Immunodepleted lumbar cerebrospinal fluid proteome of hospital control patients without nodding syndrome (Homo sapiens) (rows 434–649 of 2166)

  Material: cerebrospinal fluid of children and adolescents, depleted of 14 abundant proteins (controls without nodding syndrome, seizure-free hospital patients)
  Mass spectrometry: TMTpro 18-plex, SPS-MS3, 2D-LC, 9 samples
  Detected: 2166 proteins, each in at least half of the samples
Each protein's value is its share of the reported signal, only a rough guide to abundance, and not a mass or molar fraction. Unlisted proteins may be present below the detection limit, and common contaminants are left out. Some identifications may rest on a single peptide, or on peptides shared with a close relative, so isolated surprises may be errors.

  Sortilin-related receptor (SORL1) [Q92673]: 0.022%
  Ribonuclease K6 (RNASE6) [Q93091]: 0.022%
  Phosphoserine aminotransferase (PSAT1) [Q9Y617]: 0.022%
  Phosphatidylethanolamine-binding protein 1 (PEBP1) [P30086]: 0.022%
  Golgi-resident adenosine 3',5'-bisphosphate 3'-phosphatase (BPNT2) [Q9NX62]: 0.022%
  Epithelial discoidin domain-containing receptor 1 (DDR1) [Q08345]: 0.022%
  Thrombospondin-1 (THBS1) [P07996]: 0.022%
  C-reactive protein (CRP) [P02741]: 0.022%
  Tyrosine-protein kinase receptor UFO (AXL) [P30530]: 0.021%
  Ephrin-B2 (EFNB2) [P52799]: 0.021%
  C-C motif chemokine 14 (CCL14) [Q16627]: 0.021%
  Cholinesterase (BCHE) [P06276]: 0.021%
  Immunoglobulin superfamily containing leucine-rich repeat protein (ISLR) [O14498]: 0.021%
  Transmembrane protein 132D (TMEM132D) [Q14C87]: 0.021%
  Glutathione S-transferase omega-1 (GSTO1) [P78417]: 0.021%
  Cystatin-B (CSTB) [P04080]: 0.021%
  Myeloid-derived growth factor (MYDGF) [Q969H8]: 0.021%
  Tumor necrosis factor receptor superfamily member 21 (TNFRSF21) [O75509]: 0.02%
  Follistatin-related protein 4 (FSTL4) [Q6MZW2]: 0.02%
  Contactin-3 (CNTN3) [Q9P232]: 0.02%
  Alpha-actinin-4 (ACTN4) [O43707]: 0.02%
  Mesothelin (MSLN) [Q13421]: 0.02%
  Ciliary neurotrophic factor receptor subunit alpha (CNTFR) [P26992]: 0.02%
  Guanine deaminase (GDA) [Q9Y2T3]: 0.02%
  Coagulation factor IX (F9) [P00740]: 0.02%
  Ephrin-B1 (EFNB1) [P98172]: 0.02%
  Immunoglobulin heavy constant delta (IGHD) [P01880]: 0.02%
  Protein disulfide-isomerase A4 (PDIA4) [P13667]: 0.02%
  Calsyntenin-2 (CLSTN2) [Q9H4D0]: 0.02%
  Matrilin-2 (MATN2) [O00339]: 0.02%
  Myristoylated alanine-rich C-kinase substrate (MARCKS) [P29966]: 0.02%
  Protein disulfide-isomerase (P4HB) [P07237]: 0.02%
  Protein disulfide isomerase CRELD1 (CRELD1) [Q96HD1]: 0.02%
  Myeloperoxidase (MPO) [P05164]: 0.02%
  Parkinson disease protein 7 (PARK7) [Q99497]: 0.019%
  Signal peptide, CUB and EGF-like domain-containing protein 2 (SCUBE2) [Q9NQ36]: 0.019%
  Rab GDP dissociation inhibitor beta (GDI2) [P50395]: 0.019%
  Sushi, nidogen and EGF-like domain-containing protein 1 (SNED1) [Q8TER0]: 0.019%
  Acyl-CoA-binding protein (DBI) [P07108]: 0.019%
  Glucose-6-phosphate isomerase (GPI) [P06744]: 0.019%
  Growth/differentiation factor 11 (GDF11) [O95390]: 0.019%
  Tenascin-R (TNR) [Q92752]: 0.018%
  C-type mannose receptor 2 (MRC2) [Q9UBG0]: 0.018%
  Properdin (CFP) [P27918]: 0.018%
  Carbonic anhydrase 2 (CA2) [P00918]: 0.018%
  Aminopeptidase N (ANPEP) [P15144]: 0.018%
  Transmembrane protein 132A (TMEM132A) [Q24JP5]: 0.018%
  Reticulon-4 receptor-like 2 (RTN4RL2) [Q86UN3]: 0.018%
  Multiple coagulation factor deficiency protein 2 (MCFD2) [Q8NI22]: 0.018%
  Phosphatidylcholine-sterol acyltransferase (LCAT) [P04180]: 0.018%
  Tripeptidyl-peptidase 1 (TPP1) [O14773]: 0.018%
  ProSAAS (PCSK1N) [Q9UHG2]: 0.018%
  Tubulin alpha-1A chain (TUBA1A) [Q71U36]: 0.018%
  Glyoxalase domain-containing protein 4 (GLOD4) [Q9HC38]: 0.018%
  Follistatin-related protein 5 (FSTL5) [Q8N475]: 0.018%
  Target of Nesh-SH3 (ABI3BP) [Q7Z7G0]: 0.018%
  C-X-C motif chemokine 16 (CXCL16) [Q9H2A7]: 0.018%
  Alpha-1,3-mannosyl-glycoprotein 2-beta-N-acetylglucosaminyltransferase (MGAT1) [P26572]: 0.018%
  Neural proliferation differentiation and control protein 1 (NPDC1) [Q9NQX5]: 0.018%
  SPARC-related modular calcium-binding protein 1 (SMOC1) [Q9H4F8]: 0.018%
  Semaphorin-3G (SEMA3G) [Q9NS98]: 0.017%
  Melanoma-derived growth regulatory protein (MIA) [Q16674]: 0.017%
  Cadherin-5 (CDH5) [P33151]: 0.017%
  Prelamin-A/C (LMNA) [P02545]: 0.017%
  Endoplasmic reticulum aminopeptidase 1 (ERAP1) [Q9NZ08]: 0.017%
  Glutathione synthetase (GSS) [P48637]: 0.017%
  Lysosome-associated membrane glycoprotein 1 (LAMP1) [P11279]: 0.017%
  Intercellular adhesion molecule 2 (ICAM2) [P13598]: 0.017%
  Mammalian ependymin-related protein 1 (EPDR1) [Q9UM22]: 0.017%
  C4b-binding protein beta chain (C4BPB) [P20851]: 0.017%
  Cytochrome c (CYCS) [P99999]: 0.017%
  Beta-hexosaminidase subunit beta (HEXB) [P07686]: 0.017%
  Immunoglobulin lambda constant 2 (IGLC2) [P0DOY2]: 0.017%
  Amino acid transporter heavy chain SLC3A2 (SLC3A2) [P08195]: 0.017%
  Adenosine deaminase 2 (ADA2) [Q9NZK5]: 0.017%
  Cadherin-1 (CDH1) [P12830]: 0.017%
  Endosialin (CD248) [Q9HCU0]: 0.017%
  Protocadherin-1 (PCDH1) [Q08174]: 0.017%
  Voltage-dependent calcium channel subunit alpha-2/delta-2 (CACNA2D2) [Q9NY47]: 0.017%
  CCN family member 2 (CCN2) [P29279]: 0.017%
  Mannosyl-oligosaccharide 1,2-alpha-mannosidase IC (MAN1C1) [Q9NR34]: 0.016%
  Non-secretory ribonuclease (RNASE2) [P10153]: 0.016%
  Semaphorin-6A (SEMA6A) [Q9H2E6]: 0.016%
  Laminin subunit alpha-4 (LAMA4) [Q16363]: 0.016%
  Bis(monoacylglycero)phosphate synthase CLN5 (CLN5) [O75503]: 0.016%
  Lymphocyte antigen 6H (LY6H) [O94772]: 0.016%
  Polypeptide N-acetylgalactosaminyltransferase 1 (GALNT1) [Q10472]: 0.016%
  Heat shock 70 kDa protein 1A (HSPA1A) [P0DMV8]: 0.016%
  Lysosomal Pro-X carboxypeptidase (PRCP) [P42785]: 0.016%
  Fibromodulin (FMOD) [Q06828]: 0.016%
  Bleomycin hydrolase (BLMH) [Q13867]: 0.016%
  Secreted frizzled-related protein 4 (SFRP4) [Q6FHJ7]: 0.016%
  Exostosin-like 2 (EXTL2) [Q9UBQ6]: 0.016%
  Desmoglein-2 (DSG2) [Q14126]: 0.016%
  Peroxiredoxin-2 (PRDX2) [P32119]: 0.016%
  Gamma-glutamylcyclotransferase (GGCT) [O75223]: 0.015%
  Protein HEG homolog 1 (HEG1) [Q9ULI3]: 0.015%
  Cathepsin F (CTSF) [Q9UBX1]: 0.015%
  Neuroendocrine convertase 1 (PCSK1) [P29120]: 0.015%
  Insulin-like growth factor-binding protein complex acid labile subunit (IGFALS) [P35858]: 0.015%
  Protein YIPF3 (YIPF3) [Q9GZM5]: 0.015%
  Protocadherin alpha-C2 (PCDHAC2) [Q9Y5I4]: 0.015%
  Vitamin K-dependent protein Z (PROZ) [P22891]: 0.015%
  Protein GOLM2 (GOLM2) [Q6P4E1]: 0.015%
  Polypeptide N-acetylgalactosaminyltransferase 10 (GALNT10) [Q86SR1]: 0.015%
  Coagulation factor XI (F11) [P03951]: 0.015%
  Cell adhesion molecule 2 (CADM2) [Q8N3J6]: 0.015%
  Heat shock 70 kDa protein 13 (HSPA13) [P48723]: 0.015%
  Dipeptidyl peptidase 2 (DPP7) [Q9UHL4]: 0.014%
  Semaphorin-4B (SEMA4B) [Q9NPR2]: 0.014%
  Tubulin beta chain (TUBB) [P07437]: 0.014%
  Protein Z-dependent protease inhibitor (SERPINA10) [Q9UK55]: 0.014%
  Semaphorin-6D (SEMA6D) [Q8NFY4]: 0.014%
  Annexin A1 (ANXA1) [P04083]: 0.014%
  Aldo-keto reductase family 1 member B1 (AKR1B1) [P15121]: 0.014%
  Ectonucleotide pyrophosphatase/phosphodiesterase family member 5 (ENPP5) [Q9UJA9]: 0.014%
  Glycerophosphocholine cholinephosphodiesterase ENPP6 (ENPP6) [Q6UWR7]: 0.014%
  Sodium channel regulatory subunit beta-4 (SCN4B) [Q8IWT1]: 0.014%
  Purine nucleoside phosphorylase (PNP) [P00491]: 0.014%
  Rho GDP-dissociation inhibitor 2 (ARHGDIB) [P52566]: 0.014%
  Endothelin-3 (EDN3) [P14138]: 0.014%
  Ephrin type-A receptor 7 (EPHA7) [Q15375]: 0.014%
  Kallikrein-11 (KLK11) [Q9UBX7]: 0.014%
  Calmodulin-1 (CALM1) [P0DP23]: 0.013%
  Glia-derived nexin (SERPINE2) [P07093]: 0.013%
  Progranulin (GRN) [P28799]: 0.013%
  Complement C1q tumor necrosis factor-related protein 5 (C1QTNF5) [Q9BXJ0]: 0.013%
  Repulsive guidance molecule B (RGMB) [Q6NW40]: 0.013%
  Multiple inositol polyphosphate phosphatase 1 (MINPP1) [Q9UNW1]: 0.013%
  Disintegrin and metalloproteinase domain-containing protein 11 (ADAM11) [O75078]: 0.013%
  Apolipoprotein A-I (APOA1) [P02647]: 0.013%
  UDP-GalNAc:beta-1,3-N-acetylgalactosaminyltransferase 1 (B3GALNT1) [O75752]: 0.013%
  Polypeptide N-acetylgalactosaminyltransferase 13 (GALNT13) [Q8IUC8]: 0.013%
  Netrin-G1 (NTNG1) [Q9Y2I2]: 0.013%
  Myelin-associated glycoprotein (MAG) [P20916]: 0.013%
  Basal cell adhesion molecule (BCAM) [P50895]: 0.013%
  Glutathione peroxidase 3 (GPX3) [P22352]: 0.013%
  Phosphatidylinositol-glycan-specific phospholipase D (GPLD1) [P80108]: 0.013%
  Cysteine-rich secretory protein 3 (CRISP3) [P54108]: 0.013%
  Nucleoside diphosphate kinase A (NME1) [P15531]: 0.013%
  Chitotriosidase-1 (CHIT1) [Q13231]: 0.013%
  IgLON family member 5 (IGLON5) [A6NGN9]: 0.013%
  Plexin domain-containing protein 1 (PLXDC1) [Q8IUK5]: 0.013%
  5'-3' exonuclease PLD3 (PLD3) [Q8IV08]: 0.013%
  Kunitz-type protease inhibitor 1 (SPINT1) [O43278]: 0.012%
  Cadherin EGF LAG seven-pass G-type receptor 2 (CELSR2) [Q9HCU4]: 0.012%
  Heparan-sulfate 6-O-sulfotransferase 3 (HS6ST3) [Q8IZP7]: 0.012%
  Cerebellin-4 (CBLN4) [Q9NTU7]: 0.012%
  Heat shock protein beta-1 (HSPB1) [P04792]: 0.012%
  Folate receptor alpha (FOLR1) [P15328]: 0.012%
  Cadherin-8 (CDH8) [P55286]: 0.012%
  Complement C1q tumor necrosis factor-related protein 1 (C1QTNF1) [Q9BXJ1]: 0.012%
  Probable serine carboxypeptidase CPVL (CPVL) [Q9H3G5]: 0.012%
  Multimerin-2 (MMRN2) [Q9H8L6]: 0.012%
  Actin-related protein 2/3 complex subunit 2 (ARPC2) [O15144]: 0.012%
  Integrin beta-like protein 1 (ITGBL1) [O95965]: 0.012%
  Zona pellucida sperm-binding protein 2 (ZP2) [Q05996]: 0.012%
  Acid ceramidase (ASAH1) [Q13510]: 0.012%
  Polypeptide N-acetylgalactosaminyltransferase 16 (GALNT16) [Q8N428]: 0.012%
  N-acetylglucosamine-6-sulfatase (GNS) [P15586]: 0.012%
  NAD(P)H-hydrate epimerase (NAXE) [Q8NCW5]: 0.012%
  Tyrosine-protein kinase receptor Tie-1 (TIE1) [P35590]: 0.012%
  Aggrecan core protein (ACAN) [P16112]: 0.012%
  Carbohydrate sulfotransferase 15 (CHST15) [Q7LFX5]: 0.012%
  Beta-galactoside alpha-2,6-sialyltransferase 2 (ST6GAL2) [Q96JF0]: 0.012%
  Growth factor receptor-bound protein 2 (GRB2) [P62993]: 0.012%
  Melanotransferrin (MELTF) [P08582]: 0.012%
  Chordin (CHRD) [Q9H2X0]: 0.012%
  Sialic acid-binding Ig-like lectin 14 (SIGLEC14) [Q08ET2]: 0.012%
  Gamma-synuclein (SNCG) [O76070]: 0.012%
  Epididymis-specific alpha-mannosidase (MAN2B2) [Q9Y2E5]: 0.012%
  Neurogenic locus notch homolog protein 2 (NOTCH2) [Q04721]: 0.012%
  Ephrin-B3 (EFNB3) [Q15768]: 0.012%
  Metallothionein-3 (MT3) [P25713]: 0.012%
  Junctional adhesion molecule C (JAM3) [Q9BX67]: 0.012%
  UPF0764 protein C16orf89 (C16orf89) [Q6UX73]: 0.012%
  Lamin-B1 (LMNB1) [P20700]: 0.011%
  Complement component C1q receptor (CD93) [Q9NPY3]: 0.011%
  Annexin A5 (ANXA5) [P08758]: 0.011%
  Neudesin (NENF) [Q9UMX5]: 0.011%
  Serpin B6 (SERPINB6) [P35237]: 0.011%
  Histone H4 (H4C1) [P62805]: 0.011%
  Peptidyl-prolyl cis-trans isomerase C (PPIC) [P45877]: 0.011%
  Ficolin-3 (FCN3) [O75636]: 0.011%
  Lipopolysaccharide-binding protein (LBP) [P18428]: 0.011%
  Neuritin (NRN1) [Q9NPD7]: 0.011%
  N(G),N(G)-dimethylarginine dimethylaminohydrolase 1 (DDAH1) [O94760]: 0.011%
  Matrix metalloproteinase-9 (MMP9) [P14780]: 0.011%
  Protein lifeguard 2 (FAIM2) [Q9BWQ8]: 0.011%
  Coagulation factor XIII A chain (F13A1) [P00488]: 0.011%
  Platelet-derived growth factor receptor beta (PDGFRB) [P09619]: 0.011%
  Collagen alpha-1(V) chain (COL5A1) [P20908]: 0.011%
  Xaa-Pro dipeptidase (PEPD) [P12955]: 0.011%
  Junction plakoglobin (JUP) [P14923]: 0.011%
  Neuroblast differentiation-associated protein AHNAK (AHNAK) [Q09666]: 0.011%
  Collagen alpha-1(XV) chain (COL15A1) [P39059]: 0.011%
  Aquaporin-4 (AQP4) [P55087]: 0.011%
  Tissue alpha-L-fucosidase (FUCA1) [P04066]: 0.011%
  Interleukin-1 receptor accessory protein (IL1RAP) [Q9NPH3]: 0.011%
  Out at first protein homolog (OAF) [Q86UD1]: 0.011%
  AP-2 complex subunit beta (AP2B1) [P63010]: 0.011%
  N-acetyllactosaminide beta-1,3-N-acetylglucosaminyltransferase 2 (B3GNT2) [Q9NY97]: 0.011%
  ADAM DEC1 (ADAMDEC1) [O15204]: 0.011%
  14-3-3 protein eta (YWHAH) [Q04917]: 0.011%
  Inactive carboxypeptidase-like protein X2 (CPXM2) [Q8N436]: 0.011%
  Coronin-1A (CORO1A) [P31146]: 0.011%
  Cadherin-4 (CDH4) [P55283]: 0.011%
  Elongation factor 2 (EEF2) [P13639]: 0.011%
  Alpha-mannosidase 2x (MAN2A2) [P49641]: 0.011%
  Roundabout homolog 2 (ROBO2) [Q9HCK4]: 0.011%
  Podocalyxin-like protein 2 (PODXL2) [Q9NZ53]: 0.011%
  Insulin-like growth factor-binding protein 1 (IGFBP1) [P08833]: 0.01%
  Ferritin heavy chain (FTH1) [P02794]: 0.01%
  GDP-fucose protein O-fucosyltransferase 4 (FUT11) [Q495W5]: 0.01%
  SH3 domain-binding glutamic acid-rich-like protein 3 (SH3BGRL3) [Q9H299]: 0.01%
  D-dopachrome decarboxylase (DDT) [P30046]: 0.01%